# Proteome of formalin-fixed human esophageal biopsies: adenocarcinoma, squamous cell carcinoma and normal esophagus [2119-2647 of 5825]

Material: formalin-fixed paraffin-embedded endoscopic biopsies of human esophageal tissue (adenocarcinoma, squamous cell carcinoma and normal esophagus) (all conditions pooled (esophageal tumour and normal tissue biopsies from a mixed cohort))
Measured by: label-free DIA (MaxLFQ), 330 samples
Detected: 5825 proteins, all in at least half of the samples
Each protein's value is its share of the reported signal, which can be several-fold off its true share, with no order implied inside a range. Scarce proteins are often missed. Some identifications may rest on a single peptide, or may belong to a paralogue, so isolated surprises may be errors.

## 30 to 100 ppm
gene,name
AARSD1,Alanyl-tRNA editing protein Aarsd1
ABCC1,Multidrug resistance-associated protein 1
ABCF2,ATP-binding cassette sub-family F member 2
ABCF3,ATP-binding cassette sub-family F member 3
ABR,Active breakpoint cluster region-related protein
ACAD9,"Complex I assembly factor ACAD9, mitochondrial"
ACADS,"Short-chain specific acyl-CoA dehydrogenase, mitochondrial"
ACADSB,"Short/branched chain specific acyl-CoA dehydrogenase, mitochondrial"
ACOT11,Acyl-coenzyme A thioesterase 11
ACOT8,Acyl-coenzyme A thioesterase 8
ACP2,Lysosomal acid phosphatase
ACSL5,Long-chain-fatty-acid--CoA ligase 5
ADPGK,ADP-dependent glucokinase
AGO2,Protein argonaute-2
AKR1C2,Aldo-keto reductase family 1 member C2
ALOX5,Polyunsaturated fatty acid 5-lipoxygenase
AMPD3,AMP deaminase 3
ANK1,Ankyrin-1
AP1G2,AP-1 complex subunit gamma-like 2
AP1S1,AP-1 complex subunit sigma-1A
AP3M1,AP-3 complex subunit mu-1
APOC1,Apolipoprotein C-I
APPL1,DCC-interacting protein 13-alpha
APPL2,DCC-interacting protein 13-beta
ARAP1,"Arf-GAP with Rho-GAP domain, ANK repeat and PH domain-containing protein 1"
ARFGEF1,Brefeldin A-inhibited guanine nucleotide-exchange protein 1
ARGLU1,Arginine and glutamate-rich protein 1
ARHGAP17,Rho GTPase-activating protein 17
ARL3,ADP-ribosylation factor-like protein 3
ATP6V0A1,V-type proton ATPase 116 kDa subunit a 1
ATP6V1D,V-type proton ATPase subunit D
ATP6V1H,V-type proton ATPase subunit H
AUH,"Methylglutaconyl-CoA hydratase, mitochondrial"
BAG3,BAG family molecular chaperone regulator 3
BAIAP2,BAR/IMD domain-containing adapter protein 2
BAIAP2L1,BAR/IMD domain-containing adapter protein 2-like 1
BASP1,Brain acid soluble protein 1
BCKDHA,"2-oxoisovalerate dehydrogenase subunit alpha, mitochondrial"
BIN2,Bridging integrator 2
BLOC1S3,Biogenesis of lysosome-related organelles complex 1 subunit 3
BOP1,Ribosome biogenesis protein BOP1
BPNT1,"3'(2'),5'-bisphosphate nucleotidase 1"
BPNT2,"Golgi-resident adenosine 3',5'-bisphosphate 3'-phosphatase"
BST2,Bone marrow stromal antigen 2
BTF3,Transcription factor BTF3
C1R,Complement C1r subcomponent
CABP7,Calcium-binding protein 7
CCDC22,Coiled-coil domain-containing protein 22
CCDC9,Coiled-coil domain-containing protein 9
CCDC93,Coiled-coil domain-containing protein 93
CCNK,Cyclin-K
CD55,Complement decay-accelerating factor
CD74,HLA class II histocompatibility antigen gamma chain
CDA,Cytidine deaminase
CDK9,Cyclin-dependent kinase 9
CDKN2AIP,CDKN2A-interacting protein
CEACAM8,Cell adhesion molecule CEACAM8
CHMP2B,Charged multivesicular body protein 2b
CHMP3,Charged multivesicular body protein 3
CHRAC1,Chromatin accessibility complex protein 1
CIAO2A,Cytosolic iron-sulfur assembly component 2A
CIAPIN1,Anamorsin
CISD1,CDGSH iron-sulfur domain-containing protein 1
CNOT10,CCR4-NOT transcription complex subunit 10
COG6,Conserved oligomeric Golgi complex subunit 6
COG7,Conserved oligomeric Golgi complex subunit 7
COPG2,Coatomer subunit gamma-2
COPS2,COP9 signalosome complex subunit 2
COPS3,COP9 signalosome complex subunit 3
COPS7A,COP9 signalosome complex subunit 7a
COQ8A,"Atypical kinase COQ8A, mitochondrial"
CPS1,"Carbamoyl-phosphate synthase [ammonia], mitochondrial"
CRNKL1,Crooked neck-like protein 1
CRYAB,Alpha-crystallin B chain
CRYL1,Lambda-crystallin homolog
CSNK2A2,Casein kinase II subunit alpha'
CSPG4,Chondroitin sulfate proteoglycan 4
CSTF1,Cleavage stimulation factor subunit 1
CTPS1,CTP synthase 1
CTPS2,CTP synthase 2
CTSH,Pro-cathepsin H
CUL2,Cullin-2
CYBA,Cytochrome b-245 light chain
CYGB,Cytoglobin
CYP4F3,Cytochrome P450 4F3
DCK,Deoxycytidine kinase
DCPS,m7GpppX diphosphatase
DDI2,Protein DDI1 homolog 2
DDRGK1,DDRGK domain-containing protein 1
DDX31,ATP-dependent DNA helicase DDX31
DDX50,ATP-dependent RNA helicase DDX50
DDX54,ATP-dependent RNA helicase DDX54
DDX56,Probable ATP-dependent RNA helicase DDX56
DEK,Protein DEK
DERPC,Decreased expression in renal and prostate cancer protein
DHX16,Pre-mRNA-splicing factor ATP-dependent RNA helicase DHX16
DHX36,ATP-dependent DNA/RNA helicase DHX36
DIAPH2,Protein diaphanous homolog 2
DIP2B,Disco-interacting protein 2 homolog B
DIS3,Exosome complex exonuclease RRP44
DLG3,Disks large homolog 3
DNAJA3,"DnaJ homolog subfamily A member 3, mitochondrial"
DNAJC11,DnaJ homolog subfamily C member 11
DNAJC7,DnaJ homolog subfamily C member 7
DNAJC9,DnaJ homolog subfamily C member 9
DNASE2,Deoxyribonuclease-2-alpha
DOCK1,Dedicator of cytokinesis protein 1
DOP1B,Protein DOP1B
DPP3,Dipeptidyl peptidase 3
DRG2,Developmentally-regulated GTP-binding protein 2
DUSP23,Dual specificity protein phosphatase 23
DYNC1LI1,Cytoplasmic dynein 1 light intermediate chain 1
EEA1,Early endosome antigen 1
EFEMP2,EGF-containing fibulin-like extracellular matrix protein 2
EFL1,Elongation factor-like GTPase 1
EHBP1L1,EH domain-binding protein 1-like protein 1
EIF2A,Eukaryotic translation initiation factor 2A
EIF2B3,Translation initiation factor eIF2B subunit gamma
EIF2B4,Translation initiation factor eIF2B subunit delta
ELAPOR1,Endosome/lysosome-associated apoptosis and autophagy regulator 1
ELMO1,Engulfment and cell motility protein 1
EMC1,ER membrane protein complex subunit 1
EMP3,Epithelial membrane protein 3
ENDOG,"Endonuclease G, mitochondrial"
ENO2,Gamma-enolase
EPHX2,Bifunctional epoxide hydrolase 2
ERAP2,Endoplasmic reticulum aminopeptidase 2
ERG28,Ergosterol biosynthetic protein 28 homolog
ESRP2,Epithelial splicing regulatory protein 2
EXOC2,Exocyst complex component 2
EXOC4,Exocyst complex component 4
EXOSC4,Exosome complex component RRP41
FAH,Fumarylacetoacetase
FAHD2A,"Oxaloacetate tautomerase FAHD2A, mitochondrial"
FAM114A1,Protein NOXP20
FAM98B,Protein FAM98B
FBXO22,F-box only protein 22
FDFT1,Squalene synthase
FDPS,Farnesyl pyrophosphate synthase
FEN1,Flap endonuclease 1
FERMT2,Fermitin family homolog 2
FGD4,"FYVE, RhoGEF and PH domain-containing protein 4"
FHL3,Four and a half LIM domains protein 3
FOXK1,Forkhead box protein K1
GALM,Galactose mutarotase
GALNT1,Polypeptide N-acetylgalactosaminyltransferase 1
GCLC,Glutamate--cysteine ligase catalytic subunit
GDPD3,Lysophospholipase D GDPD3
GGA1,ADP-ribosylation factor-binding protein GGA1
GGCT,Gamma-glutamylcyclotransferase
GGH,Gamma-glutamyl hydrolase
GIPC1,PDZ domain-containing protein GIPC1
GIT1,ARF GTPase-activating protein GIT1
GLRX,Glutaredoxin-1
GLTP,Glycolipid transfer protein
GMFB,Glia maturation factor beta
GMPPA,Mannose-1-phosphate guanylyltransferase regulatory subunit alpha
GNAI1,Guanine nucleotide-binding protein G(i) subunit alpha-1
GOLGA3,Golgin subfamily A member 3
GOLGB1,Golgin subfamily B member 1
GP1BB,Platelet glycoprotein Ib beta chain
GPD1L,Glycerol-3-phosphate dehydrogenase 1-like protein
GPRC5A,Retinoic acid-induced protein 3
GTF2A2,Transcription initiation factor IIA subunit 2
GUK1,Guanylate kinase
HACD3,Very-long-chain (3R)-3-hydroxyacyl-CoA dehydratase 3
HDAC6,Protein deacetylase HDAC6
HDDC2,5'-deoxynucleotidase HDDC2
HDHD2,Haloacid dehalogenase-like hydrolase domain-containing protein 2
HEBP2,Heme-binding protein 2
HEXIM1,Protein HEXIM1
HGS,Hepatocyte growth factor-regulated tyrosine kinase substrate
HIP1,Huntingtin-interacting protein 1
HK2,Hexokinase-2
HMOX1,Heme oxygenase 1
HNRNPUL1,Heterogeneous nuclear ribonucleoprotein U-like protein 1
HSDL2,Hydroxysteroid dehydrogenase-like protein 2
HSPA14,Heat shock 70 kDa protein 14
IBA57,"Iron-sulfur cluster assembly factor IBA57, mitochondrial"
IDH3G,"Isocitrate dehydrogenase [NAD] subunit gamma, mitochondrial"
IFI30,Gamma-interferon-inducible lysosomal thiol reductase
IFIT3,Interferon-induced protein with tetratricopeptide repeats 3
IFIT5,Interferon-induced protein with tetratricopeptide repeats 5
IGFBP3,Insulin-like growth factor-binding protein 3
IGHV2-26,Immunoglobulin heavy variable 2-26
IGKC,Immunoglobulin kappa constant
IGLV3-25,Immunoglobulin lambda variable 3-25
IMP4,U3 small nucleolar ribonucleoprotein protein IMP4
IMPA2,Inositol monophosphatase 2
IMPDH1,Inosine-5'-monophosphate dehydrogenase 1
IRF2BPL,Probable E3 ubiquitin-protein ligase IRF2BPL
ITPRID2,Protein ITPRID2
KANK2,KN motif and ankyrin repeat domain-containing protein 2
KEAP1,Kelch-like ECH-associated protein 1
KIF13B,Kinesin-like protein KIF13B
KRR1,KRR1 small subunit processome component homolog
KRT31,"Keratin, type I cuticular Ha1"
KRT80,"Keratin, type II cytoskeletal 80"
KYAT3,Kynurenine--oxoglutarate transaminase 3
LACTB,"Serine beta-lactamase-like protein LACTB, mitochondrial"
LACTB2,Endoribonuclease LACTB2
LAS1L,Ribosomal biogenesis protein LAS1L
LBP,Lipopolysaccharide-binding protein
LEMD3,Inner nuclear membrane protein Man1
LIG3,DNA ligase 3
LIPA,Lysosomal acid lipase/cholesteryl ester hydrolase
LNPK,Endoplasmic reticulum junction formation protein lunapark
LPCAT2,Lysophosphatidylcholine acyltransferase 2
LPCAT3,Lysophospholipid acyltransferase 5
LRRFIP1,Leucine-rich repeat flightless-interacting protein 1
LSG1,Large subunit GTPase 1 homolog
LSM1,U6 snRNA-associated Sm-like protein LSm1
LSM14A,Protein LSM14 homolog A
LSM6,U6 snRNA-associated Sm-like protein LSm6
LSM7,U6 snRNA-associated Sm-like protein LSm7
LTBP2,Latent-transforming growth factor beta-binding protein 2
LXN,Latexin
MAD2L1,Mitotic spindle assembly checkpoint protein MAD2A
MAGED2,Melanoma-associated antigen D2
MAN2A1,Alpha-mannosidase 2
MAOB,Amine oxidase [flavin-containing] B
MAP2K2,Dual specificity mitogen-activated protein kinase kinase 2
MAP3K2,Mitogen-activated protein kinase kinase kinase 2
MAPK13,Mitogen-activated protein kinase 13
MAPRE2,Microtubule-associated protein RP/EB family member 2
MARK2,Serine/threonine-protein kinase MARK2
MAVS,Mitochondrial antiviral-signaling protein
MCCC1,"Methylcrotonoyl-CoA carboxylase subunit alpha, mitochondrial"
MECP2,Methyl-CpG-binding protein 2
METAP2,Methionine aminopeptidase 2
MFN2,Mitofusin-2
MGAM,Maltase-glucoamylase
MKI67,Proliferation marker protein Ki-67
MLPH,Melanophilin
MMAB,Corrinoid adenosyltransferase MMAB
MMP1,Interstitial collagenase
MMP8,Neutrophil collagenase
MMS19,MMS19 nucleotide excision repair protein homolog
MORC3,MORC family CW-type zinc finger protein 3
MOV10,Helicase MOV-10
MPG,DNA-3-methyladenine glycosylase
MPST,3-mercaptopyruvate sulfurtransferase
MRC2,C-type mannose receptor 2
MRE11,Double-strand break repair protein MRE11
MRPL2,Large ribosomal subunit protein uL2m
MRPL23,Large ribosomal subunit protein uL23m
MRPL24,Large ribosomal subunit protein uL24m
MRPL3,Large ribosomal subunit protein uL3m
MRPL4,Large ribosomal subunit protein uL4m
MRPL44,Large ribosomal subunit protein mL44
MRPL50,Large ribosomal subunit protein mL50
MRPL54,Large ribosomal subunit protein mL54
MRPL9,Large ribosomal subunit protein bL9m
MRPS18B,Small ribosomal subunit protein mS40
MRPS22,Small ribosomal subunit protein mS22
MRPS28,Small ribosomal subunit protein bS1m
MRRF,"Ribosome-recycling factor, mitochondrial"
MSH2,DNA mismatch repair protein Msh2
MSH6,DNA mismatch repair protein Msh6
MTCH1,Mitochondrial carrier homolog 1
MTHFD1L,"Monofunctional C1-tetrahydrofolate synthase, mitochondrial"
MTM1,Myotubularin
MVD,Diphosphomevalonate decarboxylase
MX2,Interferon-induced GTP-binding protein Mx2
MXRA5,Matrix-remodeling-associated protein 5
MYCBP,c-Myc-binding protein
MYO1E,Unconventional myosin-Ie
MYO1F,Unconventional myosin-If
NAA10,N-alpha-acetyltransferase 10
NAA50,N-alpha-acetyltransferase 50
NANS,N-acetylneuraminate-9-phosphate synthase
NAP1L1,Nucleosome assembly protein 1-like 1
NCAPD2,Condensin complex subunit 1
NCBP1,Nuclear cap-binding protein subunit 1
NCBP2,Nuclear cap-binding protein subunit 2
NCCRP1,F-box only protein 50
NCEH1,Neutral cholesterol ester hydrolase 1
NCOA5,Nuclear receptor coactivator 5
NDRG2,Protein NDRG2
NDUFA6,NADH dehydrogenase [ubiquinone] 1 alpha subcomplex subunit 6
NDUFAF3,NADH dehydrogenase [ubiquinone] 1 alpha subcomplex assembly factor 3
NDUFB11,"NADH dehydrogenase [ubiquinone] 1 beta subcomplex subunit 11, mitochondrial"
NDUFB5,"NADH dehydrogenase [ubiquinone] 1 beta subcomplex subunit 5, mitochondrial"
NDUFV2,"NADH dehydrogenase [ubiquinone] flavoprotein 2, mitochondrial"
NECAP2,Adaptin ear-binding coat-associated protein 2
NEDD4L,E3 ubiquitin-protein ligase NEDD4-like
NEMF,Ribosome quality control complex subunit NEMF
NFIC,Nuclear factor 1 C-type
NFKB1,Nuclear factor NF-kappa-B p105 subunit
NFKB2,Nuclear factor NF-kappa-B p100 subunit
NHSL3,NHS-like protein 3
NIBAN1,Protein Niban 1
NIPSNAP3A,Protein NipSnap homolog 3A
NOC2L,Nucleolar complex protein 2 homolog
NOC4L,Nucleolar complex protein 4 homolog
NOLC1,Nucleolar and coiled-body phosphoprotein 1
NOP14,Nucleolar protein 14
NRDC,Nardilysin
NT5DC2,5'-nucleotidase domain-containing protein 2
NUBP2,Cytosolic Fe-S cluster assembly factor NUBP2
NUMB,Protein numb homolog
NUP133,Nuclear pore complex protein Nup133
NUP153,Nuclear pore complex protein Nup153
NUP50,Nuclear pore complex protein Nup50
NUP54,Nucleoporin p54
NUP88,Nuclear pore complex protein Nup88
NUTF2,Nuclear transport factor 2
OAS1,2'-5'-oligoadenylate synthase 1
OASL,2'-5'-oligoadenylate synthase-like protein
OPLAH,5-oxoprolinase
ORM2,Alpha-1-acid glycoprotein 2
OSBPL8,Oxysterol-binding protein-related protein 8
OXSR1,Serine/threonine-protein kinase OSR1
PACS1,Phosphofurin acidic cluster sorting protein 1
PAPSS2,Bifunctional 3'-phosphoadenosine 5'-phosphosulfate synthase 2
PARP12,Protein mono-ADP-ribosyltransferase PARP12
PARP9,Protein mono-ADP-ribosyltransferase PARP9
PAWR,PRKC apoptosis WT1 regulator protein
PBDC1,Protein PBDC1
PCDH1,Protocadherin-1
PDCD11,Protein RRP5 homolog
PDCD5,Programmed cell death protein 5
PDE12,"2',5'-phosphodiesterase 12"
PDHX,"Pyruvate dehydrogenase protein X component, mitochondrial"
PDPR,"Pyruvate dehydrogenase phosphatase regulatory subunit, mitochondrial"
PDXK,Pyridoxal kinase
PEA15,Astrocytic phosphoprotein PEA-15
PELP1,"Proline-, glutamic acid- and leucine-rich protein 1"
PEX3,Peroxisomal biogenesis factor 3
PFAS,Phosphoribosylformylglycinamidine synthase
PFDN6,Prefoldin subunit 6
PKN2,Serine/threonine-protein kinase N2
PLBD2,Putative phospholipase B-like 2
PLCB3,"1-phosphatidylinositol 4,5-bisphosphate phosphodiesterase beta-3"
PLCG2,"1-phosphatidylinositol 4,5-bisphosphate phosphodiesterase gamma-2"
PLCH1,"1-phosphatidylinositol 4,5-bisphosphate phosphodiesterase eta-1"
PLEKHO2,Pleckstrin homology domain-containing family O member 2
PLOD1,"Procollagen-lysine,2-oxoglutarate 5-dioxygenase 1"
PMVK,Phosphomevalonate kinase
POFUT1,GDP-fucose protein O-fucosyltransferase 1
POLDIP2,Polymerase delta-interacting protein 2
POLR2E,"DNA-directed RNA polymerases I, II, and III subunit RPABC1"
POLR2L,"DNA-directed RNA polymerases I, II, and III subunit RPABC5"
PPAT,Amidophosphoribosyltransferase
PPID,Peptidyl-prolyl cis-trans isomerase D
PPIE,Peptidyl-prolyl cis-trans isomerase E
PPIG,Peptidyl-prolyl cis-trans isomerase G
PPM1G,Protein phosphatase 1G
PPME1,Protein phosphatase methylesterase 1
PPP1R18,Phostensin
PPP4R1,Serine/threonine-protein phosphatase 4 regulatory subunit 1
PRKCD,Protein kinase C delta type
PRKRA,Interferon-inducible double-stranded RNA-dependent protein kinase activator A
PROCR,Endothelial protein C receptor
PRPF3,U4/U6 small nuclear ribonucleoprotein Prp3
PRPF38A,Pre-mRNA-splicing factor 38A
PRXL2A,Peroxiredoxin-like 2A
PSAT1,Phosphoserine aminotransferase
PSCA,Prostate stem cell antigen
PSIP1,PC4 and SFRS1-interacting protein
PSMB5,Proteasome subunit beta type-5
PTCD3,Small ribosomal subunit protein mS39
PTMS,Parathymosin
PTPN11,Tyrosine-protein phosphatase non-receptor type 11
PTPN12,Tyrosine-protein phosphatase non-receptor type 12
PTX3,Pentraxin-related protein PTX3
PUS1,Pseudouridylate synthase 1 homolog
PXDN,Peroxidasin homolog
Q6ZSR9,Uncharacterized protein FLJ45252
RAB13,Ras-related protein Rab-13
RAB23,Ras-related protein Rab-23
RAB32,Ras-related protein Rab-32
RAB4A,Ras-related protein Rab-4A
RABIF,Guanine nucleotide exchange factor MSS4
RABL3,Rab-like protein 3
RABL6,Rab-like protein 6
RAE1,mRNA export factor RAE1
RAVER1,Ribonucleoprotein PTB-binding 1
RBM10,RNA-binding protein 10
RBM15,RNA-binding protein 15
RBMS2,"RNA-binding motif, single-stranded-interacting protein 2"
RCL1,RNA 3'-terminal phosphate cyclase-like protein
RDH14,Retinol dehydrogenase 14
RETN,Resistin
REXO2,"Oligoribonuclease, mitochondrial"
RFT1,Man(5)GlcNAc(2)-PP-dolichol translocation protein RFT1
RFTN1,Raftlin
RIC8A,Chaperone Ric-8A
ROCK1,Rho-associated protein kinase 1
RP2,Protein XRP2
RPE,Ribulose-phosphate 3-epimerase
RPRD1B,Regulation of nuclear pre-mRNA domain-containing protein 1B
RRAGC,Ras-related GTP-binding protein C
RRP1,Ribosomal RNA processing protein 1 homolog A
RRS1,Ribosome biogenesis regulatory protein homolog
RTN3,Reticulon-3
RUFY1,RUN and FYVE domain-containing protein 1
SARG,Specifically androgen-regulated gene protein
SART1,U4/U6.U5 tri-snRNP-associated protein 1
SBSN,Suprabasin
SCYL1,N-terminal kinase-like protein
SDCBP2,Syntenin-2
SEC62,Translocation protein SEC62
SELENOH,Selenoprotein H
SEPTIN10,Septin-10
SERPINB2,Plasminogen activator inhibitor 2
SERPINF1,Pigment epithelium-derived factor
SERPINF2,Alpha-2-antiplasmin
SETD3,Actin-histidine N-methyltransferase
SF3B5,Splicing factor 3B subunit 5
SH3GLB2,Endophilin-B2
SHFL,Shiftless antiviral inhibitor of ribosomal frameshifting protein
SHMT1,"Serine hydroxymethyltransferase, cytosolic"
SLC25A20,Mitochondrial carnitine/acylcarnitine carrier protein
SLC25A22,Mitochondrial glutamate carrier 1
SLC25A4,ADP/ATP translocase 1
SLC27A3,Long-chain fatty acid transport protein 3
SLC35A4,SLC35A4 upstream open reading frame protein
SLC67A1,Solute carrier family 67 member A1
SLC7A5,Large neutral amino acids transporter small subunit 1
SMAP2,Stromal membrane-associated protein 2
SMARCA4,SWI/SNF-related matrix-associated actin-dependent regulator of chromatin subfamily A member 4
SMARCD2,SWI/SNF-related matrix-associated actin-dependent regulator of chromatin subfamily D member 2
SMPD4,Sphingomyelin phosphodiesterase 4
SMTN,Smoothelin
SNRPB2,U2 small nuclear ribonucleoprotein B''
SNRPE,Small nuclear ribonucleoprotein E
SNX5,Sorting nexin-5
SNX6,Sorting nexin-6
SOD3,Extracellular superoxide dismutase [Cu-Zn]
SP100,Nuclear autoantigen Sp-100
SPAG9,C-Jun-amino-terminal kinase-interacting protein 4
SPINT2,Kunitz-type protease inhibitor 2
SPRYD4,SPRY domain-containing protein 4
SPRYD7,SPRY domain-containing protein 7
SPTB,"Spectrin beta chain, erythrocytic"
SPTLC1,Serine palmitoyltransferase 1
SPTLC2,Serine palmitoyltransferase 2
STARD10,START domain-containing protein 10
STAT2,Signal transducer and activator of transcription 2
STEAP3,Metalloreductase STEAP3
STIM1,Stromal interaction molecule 1
STRAP,Serine-threonine kinase receptor-associated protein
STRIP1,Striatin-interacting protein 1
STRN4,Striatin-4
STUB1,E3 ubiquitin-protein ligase CHIP
STX4,Syntaxin-4
STX7,Syntaxin-7
SUCLG1,"Succinate--CoA ligase [ADP/GDP-forming] subunit alpha, mitochondrial"
SUGT1,Protein SGT1 homolog
SUMO2,Small ubiquitin-related modifier 2
SUN1,SUN domain-containing protein 1
SUPT6H,Transcription elongation factor SPT6
SVIL,Supervillin
SWAP70,Switch-associated protein 70
SYNE2,Nesprin-2
SYNPO2,Synaptopodin-2
SYTL1,Synaptotagmin-like protein 1
TARS2,"Threonine--tRNA ligase, mitochondrial"
TBL2,Transducin beta-like protein 2
TBRG4,FAST kinase domain-containing protein 4
TCOF1,Treacle protein
TEX264,Testis-expressed protein 264
TGFB1,Transforming growth factor beta-1 proprotein
THOC3,THO complex subunit 3
THOP1,Thimet oligopeptidase
TIA1,Cytotoxic granule associated RNA binding protein TIA1
TK2,"Thymidine kinase 2, mitochondrial"
TKFC,Triokinase/FMN cyclase
TM9SF1,Transmembrane 9 superfamily member 1
TMEM167A,Protein kish-A
TMEM214,Transmembrane protein 214
TMEM63A,Mechanosensitive cation channel TMEM63A
TMLHE,"Trimethyllysine dioxygenase, mitochondrial"
TMPRSS11D,Transmembrane protease serine 11D
TMSB4X,Thymosin beta-4
TNPO2,Transportin-2
TNS3,Tensin-3
TOR4A,Torsin-4A
TRAPPC1,Trafficking protein particle complex subunit 1
TRAPPC5,Trafficking protein particle complex subunit 5
TRIM16,Tripartite motif-containing protein 16
TRIOBP,TRIO and F-actin-binding protein
TRIP10,Cdc42-interacting protein 4
TRIP12,E3 ubiquitin-protein ligase TRIP12
TSTD1,Thiosulfate:glutathione sulfurtransferase
U2SURP,U2 snRNP-associated SURP motif-containing protein
UBA2,SUMO-activating enzyme subunit 2
UBAC2,Ubiquitin-associated domain-containing protein 2
UBAP2L,Ubiquitin-associated protein 2-like
UBE2E3,Ubiquitin-conjugating enzyme E2 E3
UBE2G2,Ubiquitin-conjugating enzyme E2 G2
UBLCP1,Ubiquitin-like domain-containing CTD phosphatase 1
UBQLN1,Ubiquilin-1
UBXN6,UBX domain-containing protein 6
UCHL3,Ubiquitin carboxyl-terminal hydrolase isozyme L3
UCHL5,Ubiquitin carboxyl-terminal hydrolase isozyme L5
UFD1,Ubiquitin recognition factor in ER-associated degradation protein 1
USP15,Ubiquitin carboxyl-terminal hydrolase 15
USP39,Ubiquitin carboxyl-terminal hydrolase 39
VAV1,Proto-oncogene vav
VBP1,Prefoldin subunit 3
VILL,Villin-like protein
VPS18,Vacuolar protein sorting-associated protein 18 homolog
VPS33B,Vacuolar protein sorting-associated protein 33B
VPS36,Vacuolar protein-sorting-associated protein 36
VPS45,Vacuolar protein sorting-associated protein 45
VPS51,Vacuolar protein sorting-associated protein 51 homolog
VPS52,Vacuolar protein sorting-associated protein 52 homolog
VRK1,Serine/threonine-protein kinase VRK1
VSIG1,V-set and immunoglobulin domain-containing protein 1
VWA1,von Willebrand factor A domain-containing protein 1
VWA8,von Willebrand factor A domain-containing protein 8
WAS,Actin nucleation-promoting factor WAS
WASHC4,WASH complex subunit 4
WASHC5,WASH complex subunit 5
WBP2,WW domain-binding protein 2
WDR12,Ribosome biogenesis protein WDR12
WDR26,WD repeat-containing protein 26
WDR75,WD repeat-containing protein 75
WFS1,Wolframin
WIPF1,WAS/WASL-interacting protein family member 1
XAB2,Pre-mRNA-splicing factor SYF1
XPO7,Exportin-7
YES1,Tyrosine-protein kinase Yes
YKT6,Synaptobrevin homolog YKT6
YLPM1,YLP motif-containing protein 1
ZC3H11A,Zinc finger CCCH domain-containing protein 11A
ZNF326,DBIRD complex subunit ZNF326